Title: Centrosomal protein of 41 kDa (CEP41) in Gallus gallus [E1C065]

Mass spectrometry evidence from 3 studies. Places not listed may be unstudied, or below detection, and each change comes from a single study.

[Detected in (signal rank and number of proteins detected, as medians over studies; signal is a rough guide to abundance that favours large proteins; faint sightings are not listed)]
- midbrain; rank 3000 of 5800 (1 study)
- brain; rank 3200 of 6300 (1 study)

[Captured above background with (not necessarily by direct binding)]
- anti-GFP pull-down of PCM1-GFP vs IgG control pull-down — pull-downs of centriolar satellites from sucrose gradient fractions of chicken DT40 cells expressing PCM1-GFP — quantified only in anti-GFP PCM1 (n=5)